DG 44:12

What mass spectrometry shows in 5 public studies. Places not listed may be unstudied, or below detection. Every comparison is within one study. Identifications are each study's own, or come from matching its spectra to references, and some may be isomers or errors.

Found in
retina (Mus musculus); 3 studies
kidney (Mus musculus); 2 studies
sciatic nerve (Mus musculus); 1 study
blood plasma (Mus musculus); 1 study
inguinal adipose tissue (Mus musculus); 1 study
perigonadal adipose tissue (Mus musculus); 1 study